erlin1, Erlin-1 in Danio rerio [Q58EG2]

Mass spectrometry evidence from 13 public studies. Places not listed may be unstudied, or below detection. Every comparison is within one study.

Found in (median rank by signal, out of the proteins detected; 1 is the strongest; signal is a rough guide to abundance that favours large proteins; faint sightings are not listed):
  retina — no. 280 of 1300 (1 study)
  liver — no. 580 of 5200 (1 study)
  embryo — no. 1100 of 5700 (2 studies, 220 to 1900)
  endothelial cells — no. 780 of 2000 (1 study)
  atrium — no. 1300 of 5300 (1 study)
  brain — no. 520 of 800 (1 study)
  larva — no. 1100 of 3700 (2 studies, 780 to 1500)
  PAC2 cells — no. 1500 of 6400 (1 study)
  gastrointestinal tract — no. 800 of 1700 (1 study)
  ventricle — no. 1500 of 5000 (1 study)
  sperm — no. 1600 of 4700 (1 study)
  larval trunk — no. 2200 of 5700 (1 study)

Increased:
  zebrafish PAC2 embryonic cell line cultured cells; day 28 (late stationary phase) vs day 4 (early exponential phase): 3-fold (n=3)
  zebrafish PAC2 embryonic cell line cultured cells; day 18 (early stationary phase) vs day 7 (mid-exponential phase): 2.2-fold (n=3)